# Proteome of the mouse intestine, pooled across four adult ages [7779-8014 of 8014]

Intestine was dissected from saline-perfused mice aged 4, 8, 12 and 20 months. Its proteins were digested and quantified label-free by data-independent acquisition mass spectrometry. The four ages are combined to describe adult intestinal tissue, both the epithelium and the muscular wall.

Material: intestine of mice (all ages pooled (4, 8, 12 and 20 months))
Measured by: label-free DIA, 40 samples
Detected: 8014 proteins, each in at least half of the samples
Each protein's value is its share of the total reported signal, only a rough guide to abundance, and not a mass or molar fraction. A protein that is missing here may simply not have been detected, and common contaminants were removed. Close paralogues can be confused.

rank,symbol,accession,protein,abundance (ppm)
7779,Znf143,O70230,Zinc finger protein 143,0.65
7780,Senp1,P59110,Sentrin-specific protease 1,0.64
7781,Morc2a,Q69ZX6,ATPase MORC2A,0.64
7782,Tdrp,Q8C5P7,Testis development-related protein,0.64
7783,Ldlrap1,Q8C142,Low density lipoprotein receptor adapter protein 1,0.64
7784,Tmem222,Q8BVA2,Transmembrane protein 222,0.64
7785,Unc13b,Q9Z1N9,Protein unc-13 homolog B,0.64
7786,Chil3,O35744,Chitinase-like protein 3,0.64
7787,Adgrl4,Q923X1,Adhesion G protein-coupled receptor L4,0.63
7788,Ttc17,E9PVB5,Tetratricopeptide repeat protein 17,0.63
7789,Tns4,Q8BZ33,Tensin-4,0.63
7790,Dgat2,Q9DCV3,Diacylglycerol O-acyltransferase 2,0.63
7791,Tfpt,Q3U1J1,TCF3 fusion partner homolog,0.62
7792,Wdfy3,Q6VNB8,WD repeat and FYVE domain-containing protein 3,0.62
7793,Smc5,Q8CG46,Structural maintenance of chromosomes protein 5,0.62
7794,Mboat1,Q8BH98,Membrane-bound glycerophospholipid O-acyltransferase 1,0.61
7795,Slc38a9,Q8BGD6,Neutral amino acid transporter 9,0.61
7796,Mmp14,P53690,Matrix metalloproteinase-14,0.61
7797,Tent2,Q91YI6,Poly(A) RNA polymerase GLD2,0.61
7798,Cys1,Q8R4T1,Cystin-1,0.6
7799,Kmt2a,P55200,Histone-lysine N-methyltransferase 2A,0.6
7800,Ighv1-75,A0A075B5Y2,Immunoglobulin heavy variable 1-75,0.6
7801,Sh3d21,Q7TSG5,SH3 domain-containing protein 21,0.6
7802,Pld2,P97813,Phospholipase D2,0.6
7803,Fam135a,Q6NS59,Protein FAM135A,0.6
7804,Timeless,Q9R1X4,Protein timeless homolog,0.6
7805,Ndor1,A2AI05,NADPH-dependent diflavin oxidoreductase 1,0.59
7806,Gm45837,F7D3W5,Phosphodiesterase,0.59
7807,Abca2,P41234,ATP-binding cassette sub-family A member 2,0.59
7808,Ano7,Q14AT5,Anoctamin-7,0.59
7809,Ddx10,Q80Y44,Probable ATP-dependent RNA helicase DDX10,0.59
7810,Ighv1-52,A0A0A6YXC3,Immunoglobulin heavy variable 1-52,0.59
7811,Alkbh7,Q9D6Z0,"Alpha-ketoglutarate-dependent dioxygenase alkB homolog 7, mitochondrial",0.59
7812,Gba2,Q69ZF3,Non-lysosomal glucosylceramidase,0.59
7813,Nos1ap,Q9D3A8,Carboxyl-terminal PDZ ligand of neuronal nitric oxide synthase protein,0.59
7814,Yeats4,Q9CR11,YEATS domain-containing protein 4,0.59
7815,Tcf12,Q61286,Transcription factor 12,0.59
7816,Aar2,Q9D2V5,Protein AAR2 homolog,0.58
7817,Imp4,Q8VHZ7,U3 small nucleolar ribonucleoprotein protein IMP4,0.58
7818,Ophn1,Q99J31,Oligophrenin-1,0.58
7819,Tgfbr1,Q64729,TGF-beta receptor type-1,0.58
7820,Inpp5f,Q8CDA1,Phosphatidylinositide phosphatase SAC2,0.58
7821,Ap3m2,Q8R2R9,AP-3 complex subunit mu-2,0.57
7822,Phf24,Q80TL4,PHD finger protein 24,0.57
7823,Dok3,Q9QZK7,Docking protein 3,0.57
7824,Ibtk,Q6ZPR6,Inhibitor of Bruton tyrosine kinase,0.57
7825,Hnf1b,P27889,Hepatocyte nuclear factor 1-beta,0.57
7826,Abca3,Q8R420,Phospholipid-transporting ATPase ABCA3,0.57
7827,Igkv2-112,P01627,Immunoglobulin kappa variable 2-112,0.57
7828,Zmym2,Q9CU65,Zinc finger MYM-type protein 2,0.57
7829,Polr1h,Q791N7,DNA-directed RNA polymerase I subunit RPA12,0.57
7830,Foxk2,Q3UCQ1,Forkhead box protein K2,0.56
7831,Bcl7b,Q921K9,B-cell CLL/lymphoma 7 protein family member B,0.56
7832,Erg,P81270,Transcriptional regulator ERG,0.56
7833,Cd99l2,Q8BIF0,CD99 antigen-like protein 2,0.56
7834,Plaur,P35456,Urokinase plasminogen activator surface receptor,0.55
7835,Ap3s2,Q8BSZ2,AP-3 complex subunit sigma-2,0.55
7836,Spi1,P17433,Transcription factor PU.1,0.55
7837,Gstcd,Q5RL51,Glutathione S-transferase C-terminal domain-containing protein,0.55
7838,Rhoj,Q9ER71,Rho-related GTP-binding protein RhoJ,0.55
7839,Ankrd11,E9Q4F7,Ankyrin repeat domain-containing protein 11,0.54
7840,Cdan1,Q8CC12,Codanin-1,0.54
7841,Cyp4f3,Q99N16,Cytochrome P450 4F3,0.54
7842,Usp43,Q8BUM9,Ubiquitin carboxyl-terminal hydrolase 43,0.53
7843,Kansl3,A2RSY1,KAT8 regulatory NSL complex subunit 3,0.53
7844,C9orf72,Q6DFW0,Guanine nucleotide exchange factor C9orf72 homolog,0.53
7845,Lrig1,P70193,Leucine-rich repeats and immunoglobulin-like domains protein 1,0.53
7846,Limch1,Q3UH68,LIM and calponin homology domains-containing protein 1,0.53
7847,Vangl1,Q80Z96,Vang-like protein 1,0.53
7848,Kmo,Q91WN4,Kynurenine 3-monooxygenase,0.52
7849,Ccdc149,F6V035,Coiled-coil domain-containing 149,0.52
7850,Zfyve26,Q5DU37,Zinc finger FYVE domain-containing protein 26,0.52
7851,Rbm12b1,Q80YR9,RNA-binding protein 12B-A,0.52
7852,P2ry1,P49650,P2Y purinoceptor 1,0.52
7853,Wdsub1,Q9D0I6,"WD repeat, SAM and U-box domain-containing protein 1",0.51
7854,Rspry1,Q8BVR6,RING finger and SPRY domain-containing protein 1,0.51
7855,Dennd5a,Q6PAL8,DENN domain-containing protein 5A,0.51
7856,Taf2,Q8C176,Transcription initiation factor TFIID subunit 2,0.5
7857,Matn2,O08746,Matrilin-2,0.5
7858,Alg14,Q9D081,UDP-N-acetylglucosamine transferase subunit ALG14,0.5
7859,Ireb2,Q811J3,Iron-responsive element-binding protein 2,0.5
7860,Rcor3,A0A0A6YXM5,REST corepressor 3,0.5
7861,Epn3,Q91W69,Epsin-3,0.5
7862,Ggnbp2,Q5SV77,Gametogenetin-binding protein 2,0.5
7863,Slc1a3,P56564,Excitatory amino acid transporter 1,0.5
7864,Phyhd1,Q9DB26,Phytanoyl-CoA dioxygenase domain-containing protein 1,0.49
7865,Casp2,P29594,Caspase-2,0.49
7866,Gpt2,Q8BGT5,Alanine aminotransferase 2,0.49
7867,Btnl4,A2CG29,"Butyrophilin, subfamily 3, member A3",0.49
7868,Txnrd3,Q99MD6,Thioredoxin reductase 3,0.49
7869,Habp4,Q9JKS5,Intracellular hyaluronan-binding protein 4,0.49
7870,Taf13,P61216,Transcription initiation factor TFIID subunit 13,0.49
7871,Atg13,Q91YI1,Autophagy-related protein 13,0.48
7872,Cntrl,A2AL36,Centriolin,0.48
7873,Mafk,Q61827,Transcription factor MafK,0.48
7874,Rab28,Q99KL7,Ras-related protein Rab-28,0.47
7875,Semg1,Q8BS30,Semenogelin 1,0.47
7876,Aim2,Q91VJ1,Interferon-inducible protein AIM2,0.47
7877,Bcl9l,Q67FY2,B-cell CLL/lymphoma 9-like protein,0.46
7878,Mgme1,Q9CXC3,Mitochondrial genome maintenance exonuclease 1,0.46
7879,Cd300lg,Q1ERP8,CMRF35-like molecule 9,0.46
7880,Rasgrp2,Q9QUG9,RAS guanyl-releasing protein 2,0.46
7881,Camk2n1,Q6QWF9,Calcium/calmodulin-dependent protein kinase II inhibitor 1,0.46
7882,Moxd1,Q9CXI3,DBH-like monooxygenase protein 1,0.46
7883,Ercc5,P35689,DNA excision repair protein ERCC-5,0.46
7884,Tmem181a,A0A338P7C9,Transmembrane protein 181A,0.45
7885,Pus7l,Q8CE46,Pseudouridylate synthase PUS7L,0.45
7886,Selp,Q01102,P-selectin,0.45
7887,Nsmaf,O35242,Protein FAN,0.45
7888,Serpine2,Q07235,Glia-derived nexin,0.45
7889,Clcn7,O70496,H(+)/Cl(-) exchange transporter 7,0.45
7890,Pcsk6,E9Q4D0,Proprotein convertase subtilisin/kexin type 6,0.45
7891,Il33,Q8BVZ5,Interleukin-33,0.44
7892,Mvb12b,Q6KAU4,Multivesicular body subunit 12B,0.44
7893,Naaladl2,A0A0N4SUJ3,N-acetylated alpha-linked acidic dipeptidase-like 2,0.44
7894,Bend3,Q6PAL0,BEN domain-containing protein 3,0.44
7895,Rfxap,Q8VCG9,Regulatory factor X-associated protein,0.44
7896,Tarbp1,E9Q368,tRNA (guanosine(18)-2'-O)-methyltransferase TARBP1,0.44
7897,Fads3,Q9JJE7,Fatty acid desaturase 3,0.44
7898,Ddr2,Q62371,Discoidin domain-containing receptor 2,0.43
7899,Card10,P58660,Caspase recruitment domain-containing protein 10,0.43
7900,Paxip1,Q6NZQ4,PAX-interacting protein 1,0.43
7901,Plxna4,Q80UG2,Plexin-A4,0.43
7902,Afg2b,A0A7N9VSG0,ATPase family gene 2 protein homolog B,0.43
7903,Slc12a5,Q91V14,Solute carrier family 12 member 5,0.43
7904,Nsun4,Q9CZ57,5-cytosine rRNA methyltransferase NSUN4,0.42
7905,Gfra1,P97785,GDNF family receptor alpha-1,0.42
7906,Mknk1,O08605,MAP kinase-interacting serine/threonine-protein kinase 1,0.42
7907,Lrrn4,P59383,Leucine-rich repeat neuronal protein 4,0.41
7908,Kbtbd2,G3X9X1,Kelch repeat and BTB domain-containing protein 2,0.41
7909,Wdr59,Q8C0M0,GATOR2 complex protein WDR59,0.41
7910,Prkcq,Q02111,Protein kinase C theta type,0.4
7911,Atg101,Q9D8Z6,Autophagy-related protein 101,0.4
7912,Fam120b,Q6RI63,Constitutive coactivator of peroxisome proliferator-activated receptor gamma,0.4
7913,Dop1a,Q8BL99,Protein DOP1A,0.4
7914,Loxl1,P97873,Lysyl oxidase homolog 1,0.4
7915,Haus5,Q9D786,HAUS augmin-like complex subunit 5,0.4
7916,Znf654,Q9DAU9,Zinc finger protein 654,0.39
7917,Evi5,P97366,Ecotropic viral integration site 5 protein,0.39
7918,Slc25a37,Q920G8,Mitoferrin-1,0.39
7919,Cdr2,P97817,Cerebellar degeneration-related protein 2,0.39
7920,Cd7,P50283,T-cell antigen CD7,0.38
7921,Dpp6,Q9Z218,A-type potassium channel modulatory protein DPP6,0.38
7922,Nckipsd,Q9ESJ4,NCK-interacting protein with SH3 domain,0.38
7923,Fundc1,Q9DB70,FUN14 domain-containing protein 1,0.37
7924,Cyp2e1,Q05421,Cytochrome P450 2E1,0.37
7925,Cbx4,O55187,E3 SUMO-protein ligase CBX4,0.37
7926,C8g,Q8VCG4,Complement component C8 gamma chain,0.37
7927,Hgd,O09173,"Homogentisate 1,2-dioxygenase",0.36
7928,Sinhcaf,Q8C8M1,SIN3-HDAC complex-associated factor,0.36
7929,Rap1gap,A2ALS5,Rap1 GTPase-activating protein 1,0.36
7930,Wasf3,Q8VHI6,Actin-binding protein WASF3,0.36
7931,Plscr4,P58196,Phospholipid scramblase 4,0.35
7932,Thsd1,Q9JM61,Thrombospondin type-1 domain-containing protein 1,0.35
7933,Ciz1,A2AN61,CDKN1A-interacting zinc finger protein 1,0.35
7934,Aass,Q99K67,"Alpha-aminoadipic semialdehyde synthase, mitochondrial",0.35
7935,Arap2,Q8BZ05,"Arf-GAP with Rho-GAP domain, ANK repeat and PH domain-containing protein 2",0.35
7936,Siglec12,Q91Y57,Sialic acid-binding Ig-like lectin 12,0.35
7937,Ncaph2,Q8BSP2,Condensin-2 complex subunit H2,0.34
7938,Vps13b,Q80TY5,Intermembrane lipid transfer protein VPS13B,0.34
7939,Palmd,Q9JHU2,Palmdelphin,0.34
7940,Lrrc14,Q8VC16,Leucine-rich repeat-containing protein 14,0.33
7941,Bcorl1,A2AQH4,BCL-6 corepressor-like protein 1,0.33
7942,Pdk4,O70571,"[Pyruvate dehydrogenase (acetyl-transferring)] kinase isozyme 4, mitochondrial",0.33
7943,Loxl2,P58022,Lysyl oxidase homolog 2,0.33
7944,Tlr12,Q6QNU9,Toll-like receptor 12,0.33
7945,Smarcal1,Q8BJL0,SWI/SNF-related matrix-associated actin-dependent regulator of chromatin subfamily A-like protein 1,0.33
7946,Pik3cg,Q9JHG7,"Phosphatidylinositol 4,5-bisphosphate 3-kinase catalytic subunit gamma isoform",0.33
7947,Paip2b,Q91W45,Polyadenylate-binding protein-interacting protein 2B,0.32
7948,Irf1,P15314,Interferon regulatory factor 1,0.32
7949,Lamb3,Q61087,Laminin subunit beta-3,0.31
7950,Mllt10,O54826,Protein AF-10,0.3
7951,Myo10,F8VQB6,Unconventional myosin-X,0.3
7952,Map4k1,P70218,Mitogen-activated protein kinase kinase kinase kinase 1,0.3
7953,Nsd2,Q8BVE8,Histone-lysine N-methyltransferase NSD2,0.3
7954,Aoah,O35298,Acyloxyacyl hydrolase,0.29
7955,Tlk2,O55047,Serine/threonine-protein kinase tousled-like 2,0.28
7956,Usp30,Q3UN04,Ubiquitin carboxyl-terminal hydrolase 30,0.28
7957,Aldh3b2,E9Q3E1,Aldehyde dehydrogenase family 3 member B2,0.28
7958,Thada,A8C756,tRNA (32-2'-O)-methyltransferase regulator THADA,0.28
7959,Katnbl1,Q9CWJ3,KATNB1-like protein 1,0.28
7960,Cd22,P35329,B-cell receptor CD22,0.27
7961,Slc30a10,Q3UVU3,Calcium/manganese antiporter SLC30A10,0.27
7962,Ltf,P08071,Lactotransferrin,0.26
7963,Lpl,P11152,Lipoprotein lipase,0.26
7964,Wfdc2,Q9DAU7,WAP four-disulfide core domain protein 2,0.26
7965,Mtg1,Q8R2R6,Mitochondrial ribosome-associated GTPase 1,0.25
7966,Ckap2,Q3V1H1,Cytoskeleton-associated protein 2,0.25
7967,Pja2,Q80U04,E3 ubiquitin-protein ligase Praja-2,0.25
7968,Edrf1,Q6GQV7,Erythroid differentiation-related factor 1,0.25
7969,Rab30,Q923S9,Ras-related protein Rab-30,0.24
7970,Ttf1,Q62187,Transcription termination factor 1,0.24
7971,Cstf2t,Q8C7E9,Cleavage stimulation factor subunit 2 tau variant,0.24
7972,Pear1,Q8VIK5,Platelet endothelial aggregation receptor 1,0.23
7973,Znf703,P0CL69,Zinc finger protein 703,0.23
7974,Hmgxb4,Q80Y32,HMG box domain-containing 4,0.23
7975,Tent5c,Q5SSF7,Terminal nucleotidyltransferase 5C,0.23
7976,Oscp1,Q8BHW2,Protein OSCP1,0.22
7977,Drosha,Q5HZJ0,Ribonuclease 3,0.21
7978,Ntn1,O09118,Netrin-1,0.21
7979,Gm648,Q3UJ22,"Gene model 648, (NCBI)",0.21
7980,Cep120,Q7TSG1,Centrosomal protein of 120 kDa,0.21
7981,Cd247,P24161,T-cell surface glycoprotein CD3 zeta chain,0.2
7982,Cyba,Q61462,Cytochrome b-245 light chain,0.2
7983,Wtip,Q7TQJ8,Wilms tumor protein 1-interacting protein,0.2
7984,Med31,Q9CXU1,Mediator of RNA polymerase II transcription subunit 31,0.2
7985,AI182371,A0A2I3BQE1,Expressed sequence AI182371,0.2
7986,Znf652,Q5DU09,Zinc finger protein 652,0.2
7987,Bub1b,Q9Z1S0,Mitotic checkpoint serine/threonine-protein kinase BUB1 beta,0.19
7988,Cpt1b,Q924X2,"Carnitine O-palmitoyltransferase 1, muscle isoform",0.18
7989,Srfbp1,Q9CZ91,Serum response factor-binding protein 1,0.18
7990,Cptp,Q8BS40,Ceramide-1-phosphate transfer protein,0.18
7991,Yju2,Q9D6J3,Splicing factor YJU2,0.18
7992,Dact3,Q0PHV7,Dapper homolog 3,0.18
7993,Lrp4,Q8VI56,Low-density lipoprotein receptor-related protein 4,0.17
7994,Tpx2,A2APB8,Targeting protein for Xklp2,0.17
7995,Alg8,Q6P8H8,"Dolichyl pyrophosphate Glc1Man9GlcNAc2 alpha-1,3-glucosyltransferase",0.17
7996,8030462N17Rik,Q0VAW6,RIKEN cDNA 8030462N17 gene,0.16
7997,Zfp825,A0A1Y7VK00,Zinc finger protein 825,0.16
7998,Fitm2,P59266,Acyl-coenzyme A diphosphatase FITM2,0.16
7999,Rflnb,Q5SVD0,Refilin-B,0.16
8000,Adat3,Q6PAT0,Probable inactive tRNA-specific adenosine deaminase-like protein 3,0.15
8001,Cdca2,Q14B71,Cell division cycle-associated protein 2,0.14
8002,Prr12,E9PYL2,Proline-rich protein 12,0.14
8003,Thsd7a,Q69ZU6,Thrombospondin type-1 domain-containing protein 7A,0.14
8004,Selenow,P63300,Selenoprotein W,0.13
8005,Wdr76,A6PWY4,WD repeat-containing protein 76,0.12
8006,Rab3il1,Q8VDV3,Guanine nucleotide exchange factor for Rab-3A,0.12
8007,Pan2,Q8BGF7,PAN2-PAN3 deadenylation complex catalytic subunit Pan2,0.11
8008,Cd40,P27512,Tumor necrosis factor receptor superfamily member 5,0.092
8009,Tut4,B2RX14,Terminal uridylyltransferase 4,0.08
8010,Sema7a,Q9QUR8,Semaphorin-7A,0.075
8011,Anapc11,Q9CPX9,Anaphase-promoting complex subunit 11,0.062
8012,Zmynd11,Q8R5C8,Zinc finger MYND domain-containing protein 11,0.062
8013,Patz1,Q5NBY9,POZ (BTB) and AT hook-containing zinc finger 1,0.055
8014,Fli1,P26323,Friend leukemia integration 1 transcription factor,0.025